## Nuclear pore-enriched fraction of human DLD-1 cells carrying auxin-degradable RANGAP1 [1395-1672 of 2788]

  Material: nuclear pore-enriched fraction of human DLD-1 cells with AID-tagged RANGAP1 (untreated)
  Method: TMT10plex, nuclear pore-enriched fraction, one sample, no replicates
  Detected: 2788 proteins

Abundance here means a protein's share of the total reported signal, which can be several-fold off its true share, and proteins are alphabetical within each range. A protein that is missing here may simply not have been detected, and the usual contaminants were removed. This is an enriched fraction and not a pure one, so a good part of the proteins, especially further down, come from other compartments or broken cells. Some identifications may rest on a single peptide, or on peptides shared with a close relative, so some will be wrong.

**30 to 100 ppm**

| gene name | name | usual location |
| --- | --- | --- |
| AAK1 | AP2-associated protein kinase 1 | cell membrane and membrane |
| ACTN1 | Alpha-actinin-1 | cytoplasm and cytoskeleton |
| ADNP2 | Activity-dependent neuroprotector homeobox protein 2 | nucleus |
| ANAPC7 | Anaphase-promoting complex subunit 7 | cytoplasm and cytoskeleton |
| AP3D1 | AP-3 complex subunit delta-1 | cytoplasm and Golgi |
| APOBEC3C | DNA dC->dU-editing enzyme APOBEC-3C | nucleus and cytoplasm |
| ARHGAP17 | Rho GTPase-activating protein 17 | membrane and cytoplasm |
| ARHGAP35 | Rho GTPase-activating protein 35 | cytoplasm and cytoskeleton |
| ASAP1 | Arf-GAP with SH3 domain, ANK repeat and PH domain-containing protein 1 | cytoplasm and membrane |
| ASXL2 | Putative Polycomb group protein ASXL2 | nucleus |
| ATP5F1A | ATP synthase F(1) complex subunit alpha, mitochondrial | mitochondrion and cell membrane |
| ATP6V1B2 | V-type proton ATPase subunit B, brain isoform | apical cell membrane and melanosome |
| ATP8B1 | Phospholipid-transporting ATPase IC | cell membrane and apical cell membrane |
| BABAM2 | BRISC and BRCA1-A complex member 2 | cytoplasm and nucleus |
| BACC1 | BPTF-associated chromatin complex component 1 | nucleus |
| BAP1 | Ubiquitin carboxyl-terminal hydrolase BAP1 | cytoplasm and nucleus |
| BCL7C | B-cell CLL/lymphoma 7 protein family member C |  |
| BEND3 | BEN domain-containing protein 3 | nucleus and nucleolus |
| BMI1 | Polycomb complex protein BMI-1 | nucleus and cytoplasm |
| BRPF3 | Bromodomain and PHD finger-containing protein 3 | nucleus |
| BYSL | Bystin | cytoplasm and nucleus |
| CCT6A | T-complex protein 1 subunit zeta | cytoplasm |
| CDC42 | Cell division control protein 42 homolog | cell membrane and cytoplasm |
| CEP57 | Centrosomal protein of 57 kDa | nucleus and cytoplasm |
| CIZ1 | Cip1-interacting zinc finger protein | nucleus |
| CLASRP | CLK4-associating serine/arginine rich protein | nucleus |
| CMSS1 | Protein CMSS1 |  |
| COLGALT1 | Procollagen galactosyltransferase 1 | endoplasmic reticulum |
| COPB2 | Coatomer subunit beta' | cytoplasm and cytosol |
| CS | Citrate synthase, mitochondrial | mitochondrion |
| CST7 | Cystatin-F | secreted and cytoplasm |
| DAPK3 | Death-associated protein kinase 3 | nucleus and pml body |
| DDX39A | ATP-dependent RNA helicase DDX39A | nucleus and cytoplasm |
| DLD | Dihydrolipoyl dehydrogenase, mitochondrial | mitochondrion and nucleus |
| DSC2 | Desmocollin-2 | cell membrane and cell junction |
| DTD1 | D-aminoacyl-tRNA deacylase 1 | nucleus and cytoplasm |
| DYNC1I2 | Cytoplasmic dynein 1 intermediate chain 2 | cytoplasm and cytoskeleton |
| DYNC1LI1 | Cytoplasmic dynein 1 light intermediate chain 1 | cytoplasm and chromosome |
| EHHADH | Peroxisomal bifunctional enzyme | peroxisome |
| EIF3J | Eukaryotic translation initiation factor 3 subunit J | cytoplasm |
| EIF4A1 | Eukaryotic initiation factor 4A-I | cytoplasm and perinuclear region |
| EPC1 | Enhancer of polycomb homolog 1 | nucleus and cytoplasm |
| ERBIN | Erbin | cell junction and hemidesmosome |
| ETF1 | Eukaryotic peptide chain release factor subunit 1 | cytoplasm |
| EXOSC4 | Exosome complex component RRP41 | cytoplasm and nucleus |
| EXOSC6 | Exosome complex component MTR3 | cytoplasm and nucleus |
| F11R | Junctional adhesion molecule A | cell junction and tight junction |
| FAM133B | Protein FAM133B |  |
| FBXO38 | F-box only protein 38 | cytoplasm and cytosol |
| GFPT1 | Glutamine--fructose-6-phosphate aminotransferase [isomerizing] 1 |  |
| GIT1 | ARF GTPase-activating protein GIT1 | cytoplasm and synapse |
| GLE1 | mRNA export factor GLE1 | nucleus and cytoplasm |
| GNB1 | Guanine nucleotide-binding protein G(I)/G(S)/G(T) subunit beta-1 |  |
| GTF2E1 | General transcription factor IIE subunit 1 | nucleus |
| GTF2F1 | General transcription factor IIF subunit 1 | nucleus |
| GTPBP1 | GTP-binding protein 1 | cytoplasm |
| GTSE1 | G2 and S phase-expressed protein 1 | cytoplasm and cytoskeleton |
| H1-10 | Histone H1.10 | nucleus and chromosome |
| H1-4 | Histone H1.4 | nucleus and chromosome |
| H2AZ1 | Histone H2A.Z | nucleus and chromosome |
| HADHB | Trifunctional enzyme subunit beta, mitochondrial | mitochondrion and endoplasmic reticulum |
| HBS1L | HBS1-like protein | cytoplasm |
| HS2ST1 | Heparan sulfate 2-O-sulfotransferase 1 | Golgi |
| HSDL2 | Hydroxysteroid dehydrogenase-like protein 2 | peroxisome and mitochondrion |
| HUWE1 | E3 ubiquitin-protein ligase HUWE1 | cytoplasm and nucleus |
| HYOU1 | Hypoxia up-regulated protein 1 | endoplasmic reticulum |
| ING5 | Inhibitor of growth protein 5 | nucleus and chromosome |
| INTS3 | Integrator complex subunit 3 | nucleus and cytoplasm |
| JADE1 | Protein Jade-1 | nucleus and chromosome |
| JADE3 | Protein Jade-3 |  |
| KANSL2 | KAT8 regulatory NSL complex subunit 2 | nucleus and mitochondrion |
| KAT5 | Histone acetyltransferase KAT5 | nucleus and chromosome |
| KAT8 | Histone acetyltransferase KAT8 | nucleus and chromosome |
| KHSRP | Far upstream element-binding protein 2 | nucleus and cytoplasm |
| KIDINS220 | Kinase D-interacting substrate of 220 kDa | membrane and late endosome |
| KLC4 | Kinesin light chain 4 | cytoplasm and cytoskeleton |
| KLHL7 | Kelch-like protein 7 | nucleus and cytoplasm |
| LARP7 | La-related protein 7 | nucleus and nucleoplasm |
| LAS1L | Ribosomal biogenesis protein LAS1L | nucleus and nucleolus |
| LDHA | L-lactate dehydrogenase A chain | cytoplasm |
| LLGL2 | LLGL scribble cell polarity complex component 2 | cytoplasm |
| LRRFIP1 | Leucine-rich repeat flightless-interacting protein 1 | nucleus and cytoplasm |
| LSM14A | Protein LSM14 homolog A | cytoplasm and p-body |
| LSM14B | Protein LSM14 homolog B | cytoplasm and cytoplasmic ribonucleoprotein granule |
| MAP4K3 | Mitogen-activated protein kinase kinase kinase kinase 3 |  |
| MAPRE1 | Microtubule-associated protein RP/EB family member 1 | cytoplasm and cytoskeleton |
| MED19 | Mediator of RNA polymerase II transcription subunit 19 | nucleus |
| MED24 | Mediator of RNA polymerase II transcription subunit 24 | nucleus |
| MED26 | Mediator of RNA polymerase II transcription subunit 26 | nucleus |
| MED6 | Mediator of RNA polymerase II transcription subunit 6 | nucleus |
| MED8 | Mediator of RNA polymerase II transcription subunit 8 | nucleus |
| MEN1 | Menin | nucleus |
| MISP3 | Uncharacterized protein MISP3 |  |
| MRGBP | MRG/MORF4L-binding protein | nucleus |
| MSL1 | Male-specific lethal 1 homolog | nucleus and nucleoplasm |
| MTHFD1L | Monofunctional C1-tetrahydrofolate synthase, mitochondrial | mitochondrion |
| MTPAP | Poly(A) RNA polymerase, mitochondrial | cytoplasm and mitochondrion |
| NCBP2 | Nuclear cap-binding protein subunit 2 | nucleus and cytoplasm |
| NCOR2 | Nuclear receptor corepressor 2 | nucleus |
| NDUFS1 | NADH-ubiquinone oxidoreductase 75 kDa subunit, mitochondrial | mitochondrion |
| NEMF | Ribosome quality control complex subunit NEMF | cytoplasm and cytosol |
| NHP2 | H/ACA ribonucleoprotein complex subunit 2 | nucleus and nucleolus |
| NXT2 | NTF2-related export protein 2 | nucleus and cytoplasm |
| OGT | UDP-N-acetylglucosamine--peptide N-acetylglucosaminyltransferase 110 kDa subunit | nucleus and cytoplasm |
| ORC1 | Origin recognition complex subunit 1 | nucleus |
| PACSIN2 | Protein kinase C and casein kinase substrate in neurons protein 2 | cytoplasm and cytoskeleton |
| PAICS | Bifunctional phosphoribosylaminoimidazole carboxylase/phosphoribosylaminoimidazole succinocarboxamide synthetase |  |
| PAPSS2 | Bifunctional 3'-phosphoadenosine 5'-phosphosulfate synthase 2 |  |
| PDIA3 | Protein disulfide-isomerase A3 | endoplasmic reticulum and melanosome |
| PES1 | Pescadillo homolog | nucleus and nucleolus |
| PFN1 | Profilin-1 | cytoplasm and cytoskeleton |
| PHC1 | Polyhomeotic-like protein 1 | nucleus |
| PHF1 | PHD finger protein 1 | nucleus and cytoplasm |
| PHF12 | PHD finger protein 12 | nucleus |
| PHGDH | D-3-phosphoglycerate dehydrogenase |  |
| PHLDB1 | Pleckstrin homology-like domain family B member 1 |  |
| POC1A | POC1 centriolar protein homolog A | cytoplasm and cytoskeleton |
| POGLUT1 | Protein O-glucosyltransferase 1 | endoplasmic reticulum |
| POLA1 | DNA polymerase alpha catalytic subunit | nucleus and cytoplasm |
| POLD3 | DNA polymerase delta subunit 3 | cytoplasm and nucleus |
| POLR2F | DNA-directed RNA polymerases I, II, and III subunit RPABC2 | nucleus and nucleolus |
| PPP1R8 | Nuclear inhibitor of protein phosphatase 1 | nucleus and cytoplasm |
| PRPS2 | Ribose-phosphate pyrophosphokinase 2 |  |
| PTDSS1 | Phosphatidylserine synthase 1 | endoplasmic reticulum |
| PUM3 | Pumilio homolog 3 | nucleus and nucleolus |
| QSOX1 | Sulfhydryl oxidase 1 | Golgi and secreted |
| RAD51AP1 | RAD51-associated protein 1 | chromosome and nucleus |
| RBM3 | RNA-binding protein 3 | nucleus and cytoplasm |
| RBM34 | RNA-binding protein 34 | nucleus and nucleolus |
| RBMX2 | RNA-binding motif protein, X-linked 2 | nucleus |
| REXO4 | RNA exonuclease 4 | nucleus and nucleolus |
| RPF2 | Ribosome production factor 2 homolog | nucleus and nucleolus |
| RPL21 | Large ribosomal subunit protein eL21 | cytoplasm and cytosol |
| RPL22 | Large ribosomal subunit protein eL22 | cytoplasm |
| RPL27A | Large ribosomal subunit protein uL15 | cytoplasm |
| RPL29 | Large ribosomal subunit protein eL29 | cytoplasm |
| RPL9 | Large ribosomal subunit protein uL6 | cytoplasm |
| RPLP1 | Large ribosomal subunit protein P1 |  |
| RPS13 | Small ribosomal subunit protein uS15 | cytoplasm and nucleus |
| RPS24 | Small ribosomal subunit protein eS24 | cytoplasm and nucleus |
| RPS28 | Small ribosomal subunit protein eS28 | cytoplasm and cytosol |
| RRP7A | Ribosomal RNA-processing protein 7 homolog A | nucleus and nucleolus |
| RTF2 | Replication termination factor 2 | chromosome |
| SAMD9 | Sterile alpha motif domain-containing protein 9 | cytoplasm |
| SAP130 | Histone deacetylase complex subunit SAP130 | nucleus |
| SAP30BP | SAP30-binding protein | nucleus |
| SDAD1 | Protein SDA1 homolog | nucleus and nucleolus |
| SETD3 | Actin-histidine N-methyltransferase | cytoplasm and nucleus |
| SGPL1 | Sphingosine-1-phosphate lyase 1 | endoplasmic reticulum |
| SHKBP1 | SH3KBP1-binding protein 1 | lysosome |
| SMPDL3B | Acid sphingomyelinase-like phosphodiesterase 3b | secreted and cell membrane |
| SNRPD1 | Small nuclear ribonucleoprotein Sm D1 | cytoplasm and cytosol |
| SNRPF | Small nuclear ribonucleoprotein F | cytoplasm and cytosol |
| SP1 | Transcription factor Sp1 | nucleus and cytoplasm |
| SP3 | Transcription factor Sp3 | nucleus and pml body |
| SQSTM1 | Sequestosome-1 | cytoplasmic vesicle and autophagosome |
| SRP9 | Signal recognition particle 9 kDa protein | cytoplasm |
| SUN2 | SUN domain-containing protein 2 | nucleus and endosome membrane |
| SUPT20H | Transcription factor SPT20 homolog | nucleus |
| SUPT4H1 | Transcription elongation factor SPT4 | nucleus |
| SYNE2 | Nesprin-2 | nucleus and sarcoplasmic reticulum membrane |
| TAF5L | TAF5-like RNA polymerase II p300/CBP-associated factor-associated factor 65 kDa subunit 5L | nucleus |
| TAF7 | Transcription initiation factor TFIID subunit 7 | nucleus |
| TARDBP | TAR DNA-binding protein 43 | nucleus and cytoplasm |
| TBP | TATA-box-binding protein | nucleus |
| TCP1 | T-complex protein 1 subunit alpha | cytoplasm and cytosol |
| THBS1 | Thrombospondin-1 | secreted and cell surface |
| TIMP3 | Metalloproteinase inhibitor 3 | secreted and extracellular space |
| TMEM201 | Transmembrane protein 201 | nucleus and cytoplasm |
| TNRC18 | Trinucleotide repeat-containing gene 18 protein |  |
| TNS4 | Tensin-4 | cell junction and focal adhesion |
| TRIM26 | Tripartite motif-containing protein 26 | cytoplasm and nucleus |
| TRIM56 | E3 ubiquitin-protein ligase TRIM56 | cytoplasm |
| TTC14 | Tetratricopeptide repeat protein 14 |  |
| TWF2 | Twinfilin-2 | cytoplasm and cytoskeleton |
| TXNIP | Thioredoxin-interacting protein | cytoplasm and nucleus |
| UCHL5 | Ubiquitin carboxyl-terminal hydrolase isozyme L5 | cytoplasm and nucleus |
| USF2 | Upstream stimulatory factor 2 | nucleus |
| USP7 | Ubiquitin carboxyl-terminal hydrolase 7 | nucleus and cytoplasm |
| UTP6 | U3 small nucleolar RNA-associated protein 6 homolog | nucleus and nucleolus |
| UTY | Histone demethylase UTY | nucleus |
| WDHD1 | WD repeat and HMG-box DNA-binding protein 1 | nucleus and nucleoplasm |
| WDR12 | Ribosome biogenesis protein WDR12 | nucleus and nucleolus |
| WDR55 | WD repeat-containing protein 55 | nucleus and nucleolus |
| WDR59 | GATOR2 complex protein WDR59 | lysosome |
| WDR70 | WD repeat-containing protein 70 |  |
| YES1 | Tyrosine-protein kinase Yes | cell membrane and cytoplasm |
| ZC2HC1A | Zinc finger C2HC domain-containing protein 1A |  |
| ZNF148 | Zinc finger protein 148 | nucleus |
| ZNF280D | Zinc finger protein 280D | nucleus |
| ZNF516 | Zinc finger protein 516 | nucleus |
| ZRANB2 | Zinc finger Ran-binding domain-containing protein 2 | nucleus |
| ZZZ3 | ZZ-type zinc finger-containing protein 3 | nucleus |

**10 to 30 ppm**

| gene name | name | usual location |
| --- | --- | --- |
| ABI2 | Abl interactor 2 | cytoplasm and nucleus |
| AGFG1 | Arf-GAP domain and FG repeat-containing protein 1 | nucleus and cytoplasmic vesicle |
| ARHGAP10 | Rho GTPase-activating protein 10 | cytoplasm and perinuclear region |
| ARPC3 | Actin-related protein 2/3 complex subunit 3 | cytoplasm and cytoskeleton |
| AURKB | Aurora kinase B | nucleus and chromosome |
| BCAS2 | Pre-mRNA-splicing factor SPF27 | nucleus and nucleolus |
| BLM | RecQ-like DNA helicase BLM | nucleus |
| BRCC3 | Lys-63-specific deubiquitinase BRCC36 | nucleus and cytoplasm |
| BSG | Basigin | melanosome and cell membrane |
| CCT7 | T-complex protein 1 subunit eta | cytoplasm |
| CDYL | Chromodomain Y-like protein | nucleus and chromosome |
| CHTOP | Chromatin target of PRMT1 protein | nucleus and nucleolus |
| CNNM3 | Metal transporter CNNM3 | cell membrane |
| COPB1 | Coatomer subunit beta | cytoplasm and Golgi |
| CRYBG2 | Beta/gamma crystallin domain-containing protein 2 |  |
| CRYZL1 | Quinone oxidoreductase-like protein 1 | early endosome |
| CWC25 | Pre-mRNA-splicing factor CWC25 homolog | nucleus |
| CWF19L1 | CWF19-like protein 1 |  |
| DBT | Lipoamide acyltransferase component of branched-chain alpha-keto acid dehydrogenase complex, mitochondrial | mitochondrion |
| DHX30 | ATP-dependent RNA helicase DHX30 | cytoplasm and mitochondrion |
| EIF6 | Eukaryotic translation initiation factor 6 | cytoplasm and nucleus |
| EPB41L5 | Band 4.1-like protein 5 | cytoplasm and cell junction |
| FAM83G | Protein FAM83G | cytoplasm and cytosol |
| GCN1 | Stalled ribosome sensor GCN1 | cytoplasm |
| GIPC1 | PDZ domain-containing protein GIPC1 | cytoplasm and membrane |
| HACL1 | 2-hydroxyacyl-CoA lyase 1 | peroxisome |
| HCFC2 | Host cell factor 2 | cytoplasm and nucleus |
| HNRNPF | Heterogeneous nuclear ribonucleoprotein F | nucleus and nucleoplasm |
| HSD17B8 | (3R)-3-hydroxyacyl-CoA dehydrogenase | mitochondrion |
| IGF2R | Cation-independent mannose-6-phosphate receptor | Golgi and endosome membrane |
| INO80D | INO80 complex subunit D | nucleus |
| ITGB5 | Integrin beta-5 | cell membrane |
| JADE2 | E3 ubiquitin-protein ligase Jade-2 |  |
| KDM5B | Lysine-specific demethylase 5B | nucleus |
| KIFC3 | Kinesin-like protein KIFC3 | cell junction and adherens junction |
| LAMB1 | Laminin subunit beta-1 | secreted and extracellular space |
| LRCH1 | Leucine-rich repeat and calponin homology domain-containing protein 1 | cytoplasm |
| LRPPRC | Leucine-rich PPR motif-containing protein, mitochondrial | mitochondrion and nucleus |
| LRRFIP2 | Leucine-rich repeat flightless-interacting protein 2 |  |
| LUC7L | Putative RNA-binding protein Luc7-like 1 |  |
| LYN | Tyrosine-protein kinase Lyn | cell membrane and nucleus |
| MCRS1 | Microspherule protein 1 | nucleus and nucleolus |
| MED29 | Mediator of RNA polymerase II transcription subunit 29 | nucleus |
| MMTAG2 | Multiple myeloma tumor-associated protein 2 |  |
| MYCBP2 | E3 ubiquitin-protein ligase MYCBP2 | nucleus and cell projection |
| NCOA6 | Nuclear receptor coactivator 6 | nucleus |
| NCOR1 | Nuclear receptor corepressor 1 | nucleus |
| NFAT5 | Nuclear factor of activated T-cells 5 | nucleus and cytoplasm |
| NFYC | Nuclear transcription factor Y subunit gamma | nucleus |
| NUSAP1 | Nucleolar and spindle-associated protein 1 | cytoplasm and nucleus |
| PACSIN3 | Protein kinase C and casein kinase substrate in neurons protein 3 | cytoplasm and cell membrane |
| PAK1IP1 | p21-activated protein kinase-interacting protein 1 | nucleus and nucleolus |
| PCLAF | PCNA-associated factor | nucleus and cytoplasm |
| PELP1 | Proline-, glutamic acid- and leucine-rich protein 1 | nucleus and nucleolus |
| PGD | 6-phosphogluconate dehydrogenase, decarboxylating | cytoplasm |
| PLBD1 | Phospholipase B-like 1 | lysosome |
| POLR2C | DNA-directed RNA polymerase II subunit RPB3 | nucleus |
| PPP1CC | Serine/threonine-protein phosphatase PP1-gamma catalytic subunit | cytoplasm and nucleus |
| PRKACA | cAMP-dependent protein kinase catalytic subunit alpha | cytoplasm and cell membrane |
| PRKRIP1 | PRKR-interacting protein 1 | nucleus and nucleolus |
| PSMD7 | 26S proteasome non-ATPase regulatory subunit 7 |  |
| RAC1 | Ras-related C3 botulinum toxin substrate 1 | cell membrane and melanosome |
| RB1 | Retinoblastoma-associated protein | nucleus and cytoplasm |
| RFC5 | Replication factor C subunit 5 | nucleus |
| RPL18A | Large ribosomal subunit protein eL20 | cytoplasm |
| RPS15A | Small ribosomal subunit protein uS8 | cytoplasm and nucleus |
| RPS16 | Small ribosomal subunit protein uS9 | cytoplasm and nucleus |
| RPS17 | Small ribosomal subunit protein eS17 | cytoplasm and nucleus |
| SCCPDH | Saccharopine dehydrogenase-like oxidoreductase |  |
| SEC16A | Protein transport protein Sec16A | endoplasmic reticulum and Golgi |
| SENP2 | Sentrin-specific protease 2 | nucleus and nuclear pore complex |
| SETDB1 | Histone-lysine N-methyltransferase SETDB1 | nucleus and cytoplasm |
| SMN1 | Survival motor neuron protein | nucleus and gem |
| SNX9 | Sorting nexin-9 | cytoplasmic vesicle membrane and cell membrane |
| SRCIN1 | SRC kinase signaling inhibitor 1 | cytoplasm and cytoskeleton |
| SRFBP1 | Serum response factor-binding protein 1 | cytoplasm and perinuclear region |
| SYT7 | Synaptotagmin-7 | cell membrane and presynaptic cell membrane |
| TKT | Transketolase |  |
| TMEM237 | Transmembrane protein 237 | membrane and cell projection |
| UBA1 | Ubiquitin-like modifier-activating enzyme 1 | cytoplasm and mitochondrion |
| USP36 | Ubiquitin carboxyl-terminal hydrolase 36 | nucleus and nucleolus |
| YTHDF1 | YTH domain-containing family protein 1 | cytoplasm and p-body |
| YWHAZ | 14-3-3 protein zeta/delta | cytoplasm and melanosome |
| ZBTB33 | Transcriptional regulator Kaiso | nucleus and cytoplasm |
| ZNF644 | Zinc finger protein 644 | nucleus |